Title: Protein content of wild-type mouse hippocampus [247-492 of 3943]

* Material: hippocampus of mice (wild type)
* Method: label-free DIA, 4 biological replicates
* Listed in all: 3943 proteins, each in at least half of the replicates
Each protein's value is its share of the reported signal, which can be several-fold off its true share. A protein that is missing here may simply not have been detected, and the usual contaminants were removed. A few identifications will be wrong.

* Calr, Calreticulin  0.057%
* Ctsd, Cathepsin D  0.056%
* Vamp2, Vesicle-associated membrane protein 2  0.056%
* Efhd2, EF-hand domain-containing protein D2  0.056%
* Ube2n, Ubiquitin-conjugating enzyme E2 N  0.056%
* Gnao1, Guanine nucleotide-binding protein G(o) subunit alpha  0.056%
* Reep5, Receptor expression-enhancing protein 5  0.055%
* Scrn1, Secernin-1  0.055%
* Add2, Beta-adducin  0.055%
* St13, Hsc70-interacting protein  0.055%
* Txn, Thioredoxin  0.055%
* Eef1g, Elongation factor 1-gamma  0.054%
* Cops2, COP9 signalosome complex subunit 2  0.054%
* Dpysl3, Dihydropyrimidinase-related protein 3  0.054%
* Atp6v0a1, V-type proton ATPase 116 kDa subunit a 1  0.054%
* Dld, Dihydrolipoyl dehydrogenase, mitochondrial  0.054%
* Ppp1r7, Protein phosphatase 1 regulatory subunit 7  0.053%
* Dnm1l, Dynamin-1-like protein  0.053%
* Mapre1, Microtubule-associated protein RP/EB family member 1  0.053%
* Adh5, Alcohol dehydrogenase class-3  0.053%
* Aldh5a1, Succinate-semialdehyde dehydrogenase, mitochondrial  0.053%
* Ahcy, Adenosylhomocysteinase  0.053%
* Pcbp1, Poly(rC)-binding protein 1  0.052%
* Nap1l4, Nucleosome assembly protein 1-like 4  0.052%
* Tufm, Elongation factor Tu, mitochondrial  0.052%
* Cpne6, Copine-6  0.052%
* Epn1, Epsin-1  0.052%
* Actg2, Actin, gamma-enteric smooth muscle  0.051%
* Capzb, F-actin-capping protein subunit beta  0.051%
* Nipsnap2, Protein NipSnap homolog 2  0.051%
* Septin4, Septin-4  0.051%
* Pdia3, Protein disulfide-isomerase A3  0.051%
* Pafah1b1, Platelet-activating factor acetylhydrolase IB subunit beta  0.051%
* Otub1, Ubiquitin thioesterase OTUB1  0.051%
* Rab3b, Ras-related protein Rab-3B  0.05%
* Gatd3, Glutamine amidotransferase-like class 1 domain-containing protein 3, mitochondrial  0.05%
* Cct6a, T-complex protein 1 subunit zeta  0.05%
* Asrgl1, Isoaspartyl peptidase/L-asparaginase  0.05%
* Ap2a1, AP-2 complex subunit alpha-1  0.05%
* Auh, Methylglutaconyl-CoA hydratase, mitochondrial  0.049%
* Pde1b, Dual specificity calcium/calmodulin-dependent 3',5'-cyclic nucleotide phosphodiesterase 1B  0.049%
* Actr1a, Alpha-centractin  0.049%
* Dbi, Acyl-CoA-binding protein  0.049%
* Map4, Microtubule-associated protein 4  0.048%
* Adss2, Adenylosuccinate synthetase isozyme 2  0.048%
* Cracdl, Capping protein inhibiting regulator of actin like  0.048%
* Lta4h, Leukotriene A-4 hydrolase  0.048%
* Usp5, Ubiquitin carboxyl-terminal hydrolase 5  0.048%
* Necap1, Adaptin ear-binding coat-associated protein 1  0.048%
* Atp1a1, Sodium/potassium-transporting ATPase subunit alpha-1  0.047%
* Dnajc5, DnaJ homolog subfamily C member 5  0.047%
* Hdgfl2, Hepatoma-derived growth factor-related protein 2  0.047%
* Psma1, Proteasome subunit alpha type-1  0.046%
* Dync1h1, Cytoplasmic dynein 1 heavy chain 1  0.046%
* Ube2d2, Ubiquitin-conjugating enzyme E2 D2  0.046%
* Ube2i, SUMO-conjugating enzyme UBC9  0.046%
* Hras, GTPase HRas  0.046%
* Cnrip1, CB1 cannabinoid receptor-interacting protein 1  0.046%
* Pgm1, Phosphoglucomutase-1  0.045%
* Arf5, ADP-ribosylation factor 5  0.045%
* Aak1, AP2-associated protein kinase 1  0.045%
* Ola1, Obg-like ATPase 1  0.045%
* Gad2, Glutamate decarboxylase 2  0.045%
* Atp5f1b, ATP synthase F(1) complex catalytic subunit beta, mitochondrial  0.045%
* Spock2, Testican-2  0.045%
* Cplx2, Complexin-2  0.045%
* Cmpk1, UMP-CMP kinase  0.044%
* Actn1, Alpha-actinin-1  0.044%
* Prkca, Protein kinase C alpha type  0.044%
* Nipsnap1, Protein NipSnap homolog 1  0.044%
* Map1lc3b, Microtubule-associated protein 1 light chain 3 beta  0.044%
* Lin7c, Protein lin-7 homolog C  0.044%
* Arpc5, Actin-related protein 2/3 complex subunit 5  0.043%
* Lxn, Latexin  0.043%
* Tnr, Tenascin-R  0.043%
* Psd3, PH and SEC7 domain-containing protein 3  0.043%
* Ube2v2, Ubiquitin-conjugating enzyme E2 variant 2  0.043%
* Coro1c, Coronin-1C  0.042%
* Marcks, Myristoylated alanine-rich C-kinase substrate  0.042%
* Hprt1, Hypoxanthine-guanine phosphoribosyltransferase  0.042%
* Tceal6, Transcription elongation factor A (SII)-like 6  0.042%
* Impa1, Inositol monophosphatase 1  0.042%
* Fus, RNA-binding protein FUS  0.042%
* Arpc1a, Actin-related protein 2/3 complex subunit 1A  0.042%
* Dnajc6, Auxilin  0.042%
* Gsta4, Glutathione S-transferase A4  0.042%
* Slc1a2, Excitatory amino acid transporter 2  0.042%
* Arfgap1, ADP-ribosylation factor GTPase-activating protein 1  0.041%
* Dpysl5, Dihydropyrimidinase-related protein 5  0.041%
* Cct4, T-complex protein 1 subunit delta  0.041%
* Ugp2, UTP--glucose-1-phosphate uridylyltransferase  0.041%
* Eif4h, Eukaryotic translation initiation factor 4H  0.041%
* Sv2a, Synaptic vesicle glycoprotein 2A  0.041%
* Nckap1, Nck-associated protein 1  0.041%
* Ncam1, Neural cell adhesion molecule 1  0.041%
* Rufy3, Protein RUFY3  0.041%
* Hnrnpd, Heterogeneous nuclear ribonucleoprotein D0  0.041%
* Dynll2, Dynein light chain 2, cytoplasmic  0.041%
* Cald1, Caldesmon 1  0.04%
* Canx, Calnexin  0.04%
* Gmfb, Glia maturation factor beta  0.04%
* Aldh2, Aldehyde dehydrogenase, mitochondrial  0.04%
* Tspan2, Tetraspanin-2  0.039%
* Oxr1, Oxidation resistance protein 1  0.039%
* Gsk3b, Glycogen synthase kinase-3 beta  0.039%
* Glod4, Glyoxalase domain-containing protein 4  0.039%
* Pak1, Serine/threonine-protein kinase PAK 1  0.039%
* Scamp5, Secretory carrier-associated membrane protein 5  0.039%
* Rtn4, Reticulon-4  0.039%
* Cst3, Cystatin-C  0.039%
* Ap1b1, AP-1 complex subunit beta-1  0.039%
* Cct5, T-complex protein 1 subunit epsilon  0.038%
* Tf, Serotransferrin  0.038%
* Psmb7, Proteasome subunit beta type-7  0.038%
* Psip1, PC4 and SFRS1-interacting protein  0.038%
* Ap2a2, AP-2 complex subunit alpha-2  0.038%
* Psat1, Phosphoserine aminotransferase  0.038%
* Acadl, Long-chain specific acyl-CoA dehydrogenase, mitochondrial  0.038%
* Cct3, T-complex protein 1 subunit gamma  0.038%
* Esd, S-formylglutathione hydrolase  0.037%
* Tmsb4x, Thymosin beta-4  0.037%
* Wasf1, Actin-binding protein WASF1  0.037%
* Idh1, Isocitrate dehydrogenase [NADP] cytoplasmic  0.037%
* Map1lc3a, Microtubule-associated protein 1 light chain 3 alpha  0.037%
* Gpd1, Glycerol-3-phosphate dehydrogenase [NAD(+)], cytoplasmic  0.037%
* Pcmt1, Protein-L-isoaspartate(D-aspartate) O-methyltransferase  0.037%
* Arpc5l, Actin-related protein 2/3 complex subunit 5-like protein  0.036%
* Sars1, Serine--tRNA ligase, cytoplasmic  0.036%
* Apoe, Apolipoprotein E  0.036%
* Psma7, Proteasome subunit alpha type-7  0.036%
* Pip4k2b, Phosphatidylinositol 5-phosphate 4-kinase type-2 beta  0.036%
* Epb41l1, Band 4.1-like protein 1  0.036%
* Etfa, Electron transfer flavoprotein subunit alpha, mitochondrial  0.036%
* Nono, Non-POU domain-containing octamer-binding protein  0.036%
* Psma5, Proteasome subunit alpha type-5  0.036%
* Ass1, Argininosuccinate synthase  0.036%
* Ina, Alpha-internexin  0.036%
* Echs1, Enoyl-CoA hydratase, mitochondrial  0.036%
* Pfkl, ATP-dependent 6-phosphofructokinase, liver type  0.035%
* Bcan, Brevican core protein  0.035%
* Cct2, T-complex protein 1 subunit beta  0.035%
* Hnrnpa3, Heterogeneous nuclear ribonucleoprotein A3  0.035%
* Npepps, Puromycin-sensitive aminopeptidase  0.035%
* Coro1b, Coronin-1B  0.035%
* Anxa5, Annexin A5  0.035%
* Dynll1, Dynein light chain 1, cytoplasmic  0.035%
* Pdap1, 28 kDa heat- and acid-stable phosphoprotein  0.034%
* Dnm3, Dynamin-3  0.034%
* Prdx3, Thioredoxin-dependent peroxide reductase, mitochondrial  0.034%
* Nptn, Neuroplastin  0.034%
* Epb41l3, Band 4.1-like protein 3  0.034%
* Hint1, Adenosine 5'-monophosphoramidase HINT1  0.034%
* Vps29, Vacuolar protein sorting-associated protein 29  0.034%
* Dbnl, Drebrin-like protein  0.034%
* Khdrbs1, KH domain-containing, RNA-binding, signal transduction-associated protein 1  0.034%
* Aars1, Alanine--tRNA ligase, cytoplasmic  0.034%
* Ppm1e, Protein phosphatase 1E  0.033%
* Tpm1, Tropomyosin alpha-1 chain  0.033%
* Sptbn2, Spectrin beta chain  0.033%
* Hk1, Hexokinase-1  0.033%
* Atp2a2, Sarcoplasmic/endoplasmic reticulum calcium ATPase 2  0.033%
* Vat1l, Synaptic vesicle membrane protein VAT-1 homolog-like  0.033%
* Aldh6a1, Methylmalonate-semialdehyde/malonate-semialdehyde dehydrogenase [acylating], mitochondrial  0.033%
* Idh3g, Isocitrate dehydrogenase [NAD] subunit gamma 1, mitochondrial  0.033%
* Lancl1, Glutathione S-transferase LANCL1  0.033%
* Dnaja2, DnaJ homolog subfamily A member 2  0.033%
* Pip4k2c, Phosphatidylinositol 5-phosphate 4-kinase type-2 gamma  0.033%
* Hspa2, Heat shock-related 70 kDa protein 2  0.033%
* Rab14, Ras-related protein Rab-14  0.033%
* Hdhd2, Haloacid dehalogenase-like hydrolase domain-containing protein 2  0.032%
* Ptpa, Serine/threonine-protein phosphatase 2A activator  0.032%
* Prps1, Ribose-phosphate pyrophosphokinase 1  0.032%
* Srr, Serine racemase  0.032%
* Smap1, Stromal membrane-associated protein 1  0.032%
* Hars1, Histidine--tRNA ligase, cytoplasmic  0.032%
* Adk, Adenosine kinase  0.032%
* Kif5c, Kinesin heavy chain isoform 5C  0.032%
* Sv2b, Synaptic vesicle glycoprotein 2B  0.032%
* Psma3, Proteasome subunit alpha type-3  0.032%
* Dync1i1, Cytoplasmic dynein 1 intermediate chain 1  0.032%
* Cdk5, Cyclin-dependent kinase 5  0.032%
* Kpnb1, Importin subunit beta-1  0.032%
* Acat3, Acetyl-Coenzyme A acetyltransferase 3  0.031%
* Pcbp2, Poly(rC)-binding protein 2  0.031%
* Snx2, Sorting nexin-2  0.031%
* Dpysl4, Dihydropyrimidinase-related protein 4  0.031%
* Vbp1, Prefoldin subunit 3  0.031%
* Anxa6, Annexin A6  0.031%
* Lap3, Cytosol aminopeptidase  0.031%
* Basp1, Brain acid soluble protein 1  0.031%
* Gnb1, Guanine nucleotide-binding protein G(I)/G(S)/G(T) subunit beta-1  0.031%
* Mapk10, Mitogen-activated protein kinase 10  0.031%
* Tpt1, Translationally-controlled tumor protein  0.031%
* Psma6, Proteasome subunit alpha type-6  0.03%
* Serpinb6, Serpin B6  0.03%
* Etfb, Electron transfer flavoprotein subunit beta  0.03%
* Ppp2r5d, Serine/threonine-protein phosphatase 2A 56 kDa regulatory subunit  0.03%
* Dclk1, Serine/threonine-protein kinase DCLK1  0.03%
* Aldh7a1, Alpha-aminoadipic semialdehyde dehydrogenase  0.03%
* Nup85, Nuclear pore complex protein Nup85  0.03%
* Gsto1, Glutathione S-transferase omega-1  0.03%
* Eprs1, Bifunctional glutamate/proline--tRNA ligase  0.03%
* Cacybp, Calcyclin-binding protein  0.03%
* Eri3, ERI1 exoribonuclease 3  0.03%
* Grhpr, Glyoxylate reductase/hydroxypyruvate reductase  0.03%
* Hnrnpa1, Heterogeneous nuclear ribonucleoprotein A1  0.029%
* Rock2, Rho-associated protein kinase 2  0.029%
* Vapa, Vesicle-associated membrane protein-associated protein A  0.029%
* Atp1a2, Sodium/potassium-transporting ATPase subunit alpha-2  0.029%
* Gad1, Glutamate decarboxylase 1  0.029%
* Nars1, Asparagine--tRNA ligase, cytoplasmic  0.029%
* Cntn1, Contactin-1  0.029%
* Gmpr, GMP reductase 1  0.029%
* Acaa2, 3-ketoacyl-CoA thiolase, mitochondrial  0.029%
* Pip5k1c, Phosphatidylinositol 4-phosphate 5-kinase type-1 gamma  0.029%
* Capn2, Calpain-2 catalytic subunit  0.029%
* Arl3, ADP-ribosylation factor-like protein 3  0.029%
* Ipo7, Importin-7  0.029%
* Ubxn2b, UBX domain-containing protein 2B  0.028%
* Cndp2, Cytosolic non-specific dipeptidase  0.028%
* Dtd1, D-aminoacyl-tRNA deacylase 1  0.028%
* Camk1d, Calcium/calmodulin-dependent protein kinase type 1D  0.028%
* Sh3glb2, Endophilin-B2  0.028%
* P4hb, Protein disulfide-isomerase  0.028%
* Cyrib, CYFIP-related Rac1 interactor B  0.028%
* Ivd, Isovaleryl-CoA dehydrogenase, mitochondrial  0.028%
* Stmn1, Stathmin  0.028%
* Scamp1, Secretory carrier-associated membrane protein 1  0.028%
* Abi1, Abl interactor 1  0.028%
* Prkar2b, cAMP-dependent protein kinase type II-beta regulatory subunit  0.028%
* Ube2v1, Ubiquitin-conjugating enzyme E2 variant 1  0.028%
* Rph3a, Rabphilin-3A  0.028%
* Wbp2, WW domain-binding protein 2  0.028%
* Txnl1, Thioredoxin-like protein 1  0.027%
* Cyfip2, Cytoplasmic FMR1-interacting protein 2  0.027%
* Snx3, Sorting nexin-3  0.027%
* Camk4, Calcium/calmodulin-dependent protein kinase type IV  0.027%
* Mthfd1, C-1-tetrahydrofolate synthase, cytoplasmic  0.027%
* Sec14l2, SEC14-like protein 2  0.027%
* Fkbp4, Peptidyl-prolyl cis-trans isomerase FKBP4  0.027%
* Camk2d, Calcium/calmodulin-dependent protein kinase type II subunit delta  0.027%
* Ppp3cb, Serine/threonine-protein phosphatase 2B catalytic subunit beta isoform  0.027%
* Gphn, Gephyrin  0.027%
* Usp14, Ubiquitin carboxyl-terminal hydrolase 14  0.027%
* Acp1, Low molecular weight phosphotyrosine protein phosphatase  0.027%
* Dmxl2, DmX-like protein 2  0.027%